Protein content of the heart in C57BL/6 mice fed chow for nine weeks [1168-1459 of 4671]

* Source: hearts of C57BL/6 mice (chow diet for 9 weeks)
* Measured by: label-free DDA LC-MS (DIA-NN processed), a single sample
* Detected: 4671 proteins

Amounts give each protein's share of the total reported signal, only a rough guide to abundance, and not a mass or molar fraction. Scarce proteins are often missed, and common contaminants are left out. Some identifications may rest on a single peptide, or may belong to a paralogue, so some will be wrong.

Xaa-Arg dipeptidase (Pm20d2): 6.7 ppm; Cell surface glycoprotein MUC18 (Mcam): 6.7 ppm; Actin-related protein 2 (Actr2): 6.7 ppm; Ubiquinol-cytochrome c reductase complex assembly factor 2 (Uqcc2): 6.7 ppm; Glutathione S-transferase Mu 7 (Gstm7): 6.7 ppm; Proliferation-associated protein 2G4 (Pa2g4): 6.6 ppm; Fumarylacetoacetase (Fah): 6.6 ppm; Delta-aminolevulinic acid dehydratase (Alad): 6.6 ppm; MAP7 domain-containing protein 1 (Map7d1): 6.6 ppm; Syntaxin-7 (Stx7): 6.5 ppm; High mobility group protein B2 (Hmgb2/Hmgb1): 6.5 ppm; Collagen alpha-2(V) chain (Col5a2): 6.5 ppm; SH3 domain-binding glutamic acid-rich-like protein 3 (Sh3bgrl3): 6.5 ppm; Cytochrome b (Mt-Cyb): 6.4 ppm; Peptidyl-prolyl cis-trans isomerase NIMA-interacting 1 (Pin1): 6.4 ppm; Coiled-coil domain-containing protein 124 (Ccdc124): 6.4 ppm; Gamma-soluble NSF attachment protein (Napg): 6.4 ppm; Small ribosomal subunit protein eS8 (Rps8): 6.4 ppm; Tubulin polymerization-promoting protein (Tppp): 6.4 ppm; Aquaporin-1 (Aqp1): 6.3 ppm; Retinol-binding protein 1 (Rbp1): 6.3 ppm; Mitochondrial antiviral-signaling protein (Mavs): 6.3 ppm; Ubiquilin-1 (Ubqln1): 6.3 ppm; ADP-ribosylation factor 5 (Arf5/Arf1/Arf3): 6.3 ppm.
COP9 signalosome complex subunit 4 (Cops4): 6.3 ppm; 26S proteasome non-ATPase regulatory subunit 4 (Psmd4): 6.3 ppm; Serine/arginine-rich splicing factor 3 (Srsf3): 6.3 ppm; Tryptophan--tRNA ligase, cytoplasmic (Wars1): 6.3 ppm; Mitochondrial fission 1 protein (Fis1): 6.2 ppm; Leukocyte surface antigen CD47 (Cd47): 6.2 ppm; Troponin C, skeletal muscle (Tnnc2/Calm2/Calm1/…): 6.2 ppm; Large proline-rich protein BAG6 (Bag6): 6.2 ppm; ATP-dependent 6-phosphofructokinase, liver type (Pfkl/Pfkm): 6.2 ppm; Large ribosomal subunit protein uL10 (Rplp0): 6.2 ppm; Septin-7 (Septin7): 6.2 ppm; PRA1 family protein 3 (Arl6ip5): 6.2 ppm; Small ribosomal subunit protein uS15 (Rps13): 6.2 ppm; Small ribosomal subunit protein eS6 (Rps6): 6.1 ppm; G-rich sequence factor 1 (Grsf1): 6.1 ppm; Neudesin (Nenf): 6.1 ppm; Protein SET (Set): 6 ppm; cAMP-dependent protein kinase type II-alpha regulatory subunit (Prkar2a): 6 ppm; Heterogeneous nuclear ribonucleoprotein H (Hnrnph1): 6 ppm; Protein SCO1 homolog, mitochondrial (Sco1): 6 ppm; Ankyrin repeat and BTB/POZ domain-containing protein 1 (Abtb1): 5.9 ppm; Membrane-associated progesterone receptor component 2 (Pgrmc2): 5.9 ppm; N-acyl-aromatic-L-amino acid amidohydrolase (carboxylate-forming) (Acy3): 5.9 ppm; Complement C4-B (C4b): 5.9 ppm.
Parvalbumin alpha (Pvalb): 5.9 ppm; Bis(5'-nucleosyl)-tetraphosphatase [asymmetrical] (Nudt2): 5.9 ppm; Epiplakin (Eppk1): 5.9 ppm; Protein CutA (Cuta): 5.9 ppm; Calcium/calmodulin-dependent protein kinase type II subunit delta (Camk2d): 5.9 ppm; ATP synthase mitochondrial F1 complex assembly factor 1 (Atpaf1): 5.9 ppm; c-Myc-binding protein (Mycbp): 5.9 ppm; Thy-1 membrane glycoprotein (Thy1): 5.8 ppm; DnaJ homolog subfamily B member 4 (Dnajb4): 5.8 ppm; Indolethylamine N-methyltransferase (Inmt): 5.8 ppm; GMP reductase 1 (Gmpr): 5.8 ppm; Stomatin (Stom): 5.8 ppm; cAMP-dependent protein kinase inhibitor alpha (Pkia): 5.8 ppm; DNA replication licensing factor MCM6 (Mcm6): 5.8 ppm; Periostin (Postn): 5.8 ppm; 116 kDa U5 small nuclear ribonucleoprotein component (Eftud2/Eef2): 5.8 ppm; RNA-binding protein with multiple splicing (Rbpms): 5.8 ppm; Holocytochrome c-type synthase (Hccs): 5.8 ppm; Proteasome subunit alpha type-3 (Psma3): 5.7 ppm; COP9 signalosome complex subunit 8 (Cops8): 5.7 ppm; Palladin (Palld): 5.7 ppm; Probable ATP-dependent RNA helicase DDX17 (Ddx17/Ddx5): 5.7 ppm; Tripartite motif-containing protein 54 (Trim54): 5.7 ppm; Small ribosomal subunit protein mS22 (Mrps22): 5.6 ppm.
Large ribosomal subunit protein uL1 (Rpl10a): 5.6 ppm; Proteasome subunit beta type-4 (Psmb4): 5.6 ppm; Inositol monophosphatase 1 (Impa1): 5.6 ppm; Sorting nexin-3 (Snx3): 5.6 ppm; Tetratricopeptide repeat protein 38 (Ttc38): 5.6 ppm; Mitochondrial coenzyme A transporter SLC25A42 (Slc25a42): 5.6 ppm; Ras-related protein Rab-18 (Rab18): 5.6 ppm; Afadin (Afdn): 5.5 ppm; Sodium/potassium-transporting ATPase subunit beta-3 (Atp1b3): 5.5 ppm; Adapter Sh3bgrl (Sh3bgrl): 5.5 ppm; MICOS complex subunit Mic25 (Chchd6): 5.5 ppm; Aldehyde dehydrogenase, cytosolic 1 (Aldh1a7/Aldh1a1): 5.5 ppm; Dermatopontin (Dpt): 5.4 ppm; Activator of 90 kDa heat shock protein ATPase homolog 1 (Ahsa1): 5.4 ppm; Splicing factor, proline- and glutamine-rich (Sfpq): 5.4 ppm; Myotrophin (Mtpn): 5.3 ppm; Acyl-protein thioesterase 2 (Lypla2): 5.3 ppm; Hsp90 co-chaperone Cdc37 (Cdc37): 5.3 ppm; Thymosin beta-4 (Tmsb4x): 5.3 ppm; [Pyruvate dehydrogenase [acetyl-transferring]]-phosphatase 1, mitochondrial (Pdp1): 5.3 ppm; Cardiac-enriched FHL2-interacting protein (CEFIP): 5.3 ppm; Immunoglobulin heavy constant gamma 2B (Ighg2b): 5.2 ppm; Drebrin-like protein (Dbnl): 5.2 ppm; Ras-related protein Rab-6B (Rab6b/Rab6a): 5.2 ppm.
Myosin regulatory light polypeptide 9 (Myl9): 5.2 ppm; 26S proteasome non-ATPase regulatory subunit 6 (Psmd6): 5.2 ppm; Serine--tRNA ligase, cytoplasmic (Sars1): 5.2 ppm; DNA damage-binding protein 1 (Ddb1): 5.2 ppm; Transmembrane protein 65 (Tmem65): 5.2 ppm; Toll-like receptor 13 (Tlr13): 5.2 ppm; Protein S100-A4 (S100a4): 5.2 ppm; Caveolae-associated protein 3 (Cavin3): 5.2 ppm; Epidermal growth factor receptor substrate 15-like 1 (Eps15l1): 5.1 ppm; Platelet-activating factor acetylhydrolase IB subunit beta (Pafah1b1): 5.1 ppm; ATP synthase subunit s, mitochondrial (Dmac2l): 5.1 ppm; Glycogen [starch] synthase, muscle (Gys1): 5.1 ppm; V-type proton ATPase catalytic subunit A (Atp6v1a): 5 ppm; NADH dehydrogenase [ubiquinone] 1 alpha subcomplex subunit 1 (Ndufa1): 5 ppm; Endoplasmic reticulum resident protein 29 (Erp29): 5 ppm; Growth factor receptor-bound protein 2 (Grb2): 5 ppm; Small ribosomal subunit protein uS7 (Rps5): 5 ppm; 3-oxoacyl-[acyl-carrier-protein] synthase, mitochondrial (Oxsm): 5 ppm; Mesencephalic astrocyte-derived neurotrophic factor (Manf): 5 ppm; Eukaryotic translation initiation factor 2 subunit 1 (Eif2s1): 5 ppm; Vacuolar protein sorting-associated protein 29 (Vps29): 5 ppm; Thioredoxin reductase 1, cytoplasmic (Txnrd1): 5 ppm; Large ribosomal subunit protein mL41 (Mrpl41): 4.9 ppm; Kinesin-1 heavy chain (Kif5b): 4.9 ppm.
Glutathione S-transferase theta-1 (Gstt1): 4.9 ppm; Deaminated glutathione amidase (Nit1): 4.9 ppm; Prefoldin subunit 5 (Pfdn5): 4.9 ppm; Progranulin (Grn): 4.9 ppm; Choline-phosphate cytidylyltransferase A (Pcyt1a): 4.9 ppm; 26S proteasome non-ATPase regulatory subunit 7 (Psmd7): 4.9 ppm; E3 ubiquitin-protein ligase TRIM63 (Trim63/Trim54): 4.8 ppm; Costars family protein ABRACL (Abracl): 4.8 ppm; Protein phosphatase 1 regulatory subunit 12C (Ppp1r12c): 4.8 ppm; Laminin subunit gamma-3 (Lamc3/Lamc1): 4.8 ppm; Microtubule-associated protein RP/EB family member 1 (Mapre1): 4.8 ppm; Probable D-lactate dehydrogenase, mitochondrial (Ldhd): 4.8 ppm; Striated muscle-specific serine/threonine-protein kinase (Speg): 4.8 ppm; Ras-related protein R-Ras (Rras): 4.8 ppm; ATP-binding cassette sub-family E member 1 (Abce1): 4.8 ppm; Plasma protease C1 inhibitor (Serping1): 4.7 ppm; Guanine nucleotide-binding protein G(s) subunit alpha isoforms XLas (Gnas): 4.7 ppm; Endoplasmic reticulum resident protein 44 (Erp44): 4.7 ppm; Membrane-associated progesterone receptor component 1 (Pgrmc1): 4.7 ppm; Cytochrome c oxidase assembly factor 6 homolog (Coa6): 4.7 ppm; Aminopeptidase N (Anpep): 4.7 ppm; KH domain-containing RNA-binding protein QKI (Qki): 4.7 ppm; 55 kDa erythrocyte membrane protein (Mpp1): 4.6 ppm; ATPase GET3 (Get3): 4.6 ppm.
Integrin alpha-6 (Itga6): 4.6 ppm; Retinol-binding protein 4 (Rbp4): 4.6 ppm; Agrin (Agrn): 4.6 ppm; Integrin beta-6 (Itgb6): 4.6 ppm; Sarcospan (Sspn): 4.6 ppm; Heme oxygenase 2 (Hmox2): 4.6 ppm; Metaxin-1 (Mtx1): 4.6 ppm; Secernin-2 (Scrn2): 4.6 ppm; Prefoldin subunit 1 (Pfdn1): 4.6 ppm; DnaJ homolog subfamily C member 8 (Dnajc8): 4.6 ppm; ATP-dependent 6-phosphofructokinase, platelet type (Pfkp/Pfkl/Pfkm): 4.6 ppm; Extracellular superoxide dismutase [Cu-Zn] (Sod3): 4.6 ppm; Acetyl-CoA carboxylase 1 (Acaca): 4.6 ppm; ATP-dependent RNA helicase DDX3Y (Ddx3y/Ddx3x/D1Pas1): 4.5 ppm; 26S proteasome non-ATPase regulatory subunit 1 (Psmd1): 4.5 ppm; Adenine phosphoribosyltransferase (Aprt): 4.5 ppm; Nyctalopin (Nyx): 4.5 ppm; Exportin-2 (Cse1l): 4.5 ppm; KN motif and ankyrin repeat domain-containing protein 3 (Kank3): 4.5 ppm; Y-box-binding protein 1 (Ybx1): 4.5 ppm; Heterogeneous nuclear ribonucleoprotein F (Hnrnpf): 4.5 ppm; Dystrophin-related protein 2 (Drp2/Dmd): 4.5 ppm; Fibromodulin (Fmod): 4.4 ppm; Protein 4.2 (Epb42): 4.4 ppm.
Laminin subunit alpha-4 (Lama4): 4.4 ppm; Inter-alpha-trypsin inhibitor heavy chain H1 (Itih1): 4.4 ppm; LYR motif-containing protein 9 (Lyrm9): 4.4 ppm; RNA-binding motif protein, X chromosome (Rbmx/Rbmxl1): 4.4 ppm; Endophilin-B1 (Sh3glb1): 4.4 ppm; Septin-2 (Septin2): 4.4 ppm; Serine/threonine-protein phosphatase 2A 56 kDa regulatory subunit alpha isoform (Ppp2r5a): 4.4 ppm; Isoamyl acetate-hydrolyzing esterase 1 homolog (Iah1): 4.4 ppm; Guanine nucleotide-binding protein G(I)/G(S)/G(T) subunit beta-2 (Gnb2/Gnb1): 4.4 ppm; Large ribosomal subunit protein mL50 (Mrpl50): 4.4 ppm; Bleomycin hydrolase (Blmh): 4.4 ppm; Collagen alpha-2(IV) chain (Col4a2): 4.4 ppm; Histone-binding protein RBBP4 (Rbbp4/Rbbp7): 4.3 ppm; Dolichyl-diphosphooligosaccharide--protein glycosyltransferase subunit 1 (Rpn1): 4.3 ppm; Adenylyl cyclase-associated protein 1 (Cap1): 4.3 ppm; Ras-related protein Rab-14 (Rab14): 4.3 ppm; Density-regulated protein (Denr): 4.3 ppm; Small ribosomal subunit protein uS11 (Rps14): 4.3 ppm; Smoothelin (Smtn): 4.3 ppm; Cytochrome c oxidase assembly protein COX20, mitochondrial (Cox20): 4.3 ppm; Microfibrillar-associated protein 5 (Mfap5): 4.3 ppm; Glutathione peroxidase 3 (Gpx3): 4.3 ppm; 26S proteasome regulatory subunit 8 (Psmc5): 4.2 ppm; Small ribosomal subunit protein eS7 (Rps7): 4.2 ppm.
Large ribosomal subunit protein uL5 (Rpl11): 4.2 ppm; Apoptosis-associated speck-like protein containing a CARD (Pycard): 4.2 ppm; UMP-CMP kinase 2, mitochondrial (Cmpk2): 4.2 ppm; Peptidyl-prolyl cis-trans isomerase FKBP2 (Fkbp2): 4.2 ppm; Calcineurin subunit B type 1 (Ppp3r1): 4.2 ppm; Interleukin-1 receptor accessory protein (Il1rap): 4.2 ppm; Tyrosine--tRNA ligase, cytoplasmic (Yars1): 4.2 ppm; Stomatin-like protein 2, mitochondrial (Stoml2): 4.2 ppm; Cytoglobin (Cygb): 4.2 ppm; Serum paraoxonase/arylesterase 1 (Pon1): 4.2 ppm; Malonate--CoA ligase ACSF3, mitochondrial (Acsf3): 4.2 ppm; Annexin A11 (Anxa11): 4.2 ppm; OX-2 membrane glycoprotein (Cd200): 4.2 ppm; Eukaryotic translation initiation factor 3 subunit C (Eif3c): 4.1 ppm; Protein phosphatase 1 regulatory subunit 14C (Ppp1r14c): 4.1 ppm; Acyl-coenzyme A thioesterase 9, mitochondrial (Acot9/Acot10): 4.1 ppm; Supervillin (Svil): 4.1 ppm; Solute carrier family 2, facilitated glucose transporter member 4 (Slc2a4): 4.1 ppm; Reticulocalbin-3 (Rcn3): 4.1 ppm; Putative protein-lysine deacylase ABHD14B (Abhd14b): 4.1 ppm; Beta-2-microglobulin (B2m): 4.1 ppm; Heat shock 70 kDa protein 1-like (Hspa1l): 4 ppm; Ankyrin-2 (Ank2): 4 ppm; Succinate dehydrogenase assembly factor 4, mitochondrial (Sdhaf4): 4 ppm.
ADP-ribosylation factor 4 (Arf4/Arf5/Arf1/…): 4 ppm; Porphobilinogen deaminase (Hmbs): 4 ppm; Cytosolic purine 5'-nucleotidase (Nt5c2): 4 ppm; Large ribosomal subunit protein mL64 (Gadd45gip1): 4 ppm; Large ribosomal subunit protein uL24 (Rpl26): 4 ppm; Protein arginine methyltransferase NDUFAF7, mitochondrial (Ndufaf7): 4 ppm; Hepatoma-derived growth factor-related protein 3 (Hdgfl3): 4 ppm; Sorting nexin-2 (Snx2): 4 ppm; DnaJ homolog subfamily A member 4 (Dnaja4): 3.9 ppm; Quinone oxidoreductase (Cryz): 3.9 ppm; Calponin-3 (Cnn3): 3.9 ppm; Large ribosomal subunit protein uL15 (Rpl27a): 3.9 ppm; Thimet oligopeptidase (Thop1): 3.9 ppm; Peripherin (Prph): 3.9 ppm; ATP-dependent RNA helicase DDX1 (Ddx1): 3.9 ppm; Small ribosomal subunit protein eS17 (Rps17): 3.9 ppm; Matrin-3 (Matr3): 3.9 ppm; Band 4.1-like protein 2 (Epb41l2): 3.9 ppm; Inter-alpha-trypsin inhibitor heavy chain H2 (Itih2): 3.9 ppm; Trafficking protein particle complex subunit 3 (Trappc3): 3.9 ppm; Alpha-1-antitrypsin 1-3 (Serpina1c): 3.8 ppm; Solute carrier family 35 member E3 (Slc35e3): 3.8 ppm; Oligoribonuclease, mitochondrial (Rexo2): 3.8 ppm; Tripeptidyl-peptidase 1 (Tpp1): 3.8 ppm.
Syncoilin (Sync): 3.8 ppm; Mth938 domain-containing protein (Aamdc): 3.8 ppm; Nuclear pore complex protein Nup85 (Nup85): 3.8 ppm; Transforming acidic coiled-coil-containing protein 2 (Tacc2): 3.8 ppm; Zinc-alpha-2-glycoprotein (Azgp1): 3.8 ppm; Large ribosomal subunit protein eL18 (Rpl18): 3.8 ppm; GMP synthase [glutamine-hydrolyzing] (Gmps): 3.8 ppm; Peroxisomal coenzyme A diphosphatase NUDT7 (Nudt7): 3.8 ppm; Serine/threonine-protein kinase PAK 2 (Pak2): 3.8 ppm; Heterogeneous nuclear ribonucleoproteins C1/C2 (Hnrnpc): 3.8 ppm; Small ribosomal subunit protein RACK1 (Rack1): 3.8 ppm; Myosin light chain 6B (Myl6b/Myl6): 3.8 ppm; Actin-related protein 2/3 complex subunit 4 (Arpc4): 3.8 ppm; Glutathione S-transferase Mu 6 (Gstm6): 3.7 ppm; Protein MEMO1 (Memo1): 3.7 ppm; CXXC motif containing zinc binding protein (Czib): 3.7 ppm; Proteasome subunit beta type-5 (Psmb5): 3.7 ppm; Alpha-endosulfine (Ensa): 3.7 ppm; Iron-sulfur cluster assembly factor IBA57, mitochondrial (Iba57): 3.7 ppm; Ethylmalonyl-CoA decarboxylase (Echdc1): 3.7 ppm; Cerebral dopamine neurotrophic factor (Cdnf): 3.7 ppm; Peroxisomal membrane protein PEX14 (Pex14): 3.6 ppm; Macrophage-capping protein (Capg): 3.6 ppm; Catenin delta-1 (Ctnnd1): 3.6 ppm.
Actin-binding protein WASF2 (Wasf2): 3.6 ppm; AP-2 complex subunit mu (Ap2m1): 3.6 ppm; Large ribosomal subunit protein eL8 (Rpl7a): 3.6 ppm; NADH-ubiquinone oxidoreductase chain 3 (mt-Nd3): 3.6 ppm; Microtubule-associated protein RP/EB family member 2 (Mapre2): 3.6 ppm; FAS-associated death domain protein (Fadd): 3.6 ppm; 26S proteasome non-ATPase regulatory subunit 5 (Psmd5): 3.6 ppm; Thioredoxin domain-containing protein 5 (Txndc5): 3.6 ppm; Alpha-parvin (Parva): 3.6 ppm; Calponin-1 (Cnn1): 3.5 ppm; Unconventional myosin-Ic (Myo1c): 3.5 ppm; A-kinase anchor protein 1, mitochondrial (Akap1): 3.5 ppm; FAD synthase (Flad1): 3.5 ppm; Mitochondrial intermembrane space import and assembly protein 40 (Chchd4): 3.5 ppm; Ras-related protein Rab-21 (Rab21): 3.5 ppm; Immunoglobulin heavy constant gamma 2A (Ighg2a/Ighg): 3.5 ppm; BCL2/adenovirus E1B 19 kDa protein-interacting protein 3 (Bnip3): 3.5 ppm; Complement C5 (C5): 3.5 ppm; Hemoglobin subunit beta-H1 (Hbb-bh1/Hbb-bh0): 3.5 ppm; RNA-binding protein 38 (Rbm38/Rbm24): 3.5 ppm; Serine/arginine-rich splicing factor 2 (Srsf2): 3.5 ppm; Ras-related protein Rab-6A (Rab6a): 3.5 ppm; Protein NDRG1 (Ndrg1): 3.5 ppm; Keratin, type I cytoskeletal 19 (Krt19): 3.4 ppm.
Calcium/calmodulin-dependent protein kinase type 1 (Camk1): 3.4 ppm; Small ribosomal subunit protein uS8 (Rps15a): 3.4 ppm; Eukaryotic translation initiation factor 4E (Eif4e): 3.4 ppm; Large ribosomal subunit protein uL18 (Rpl5): 3.4 ppm.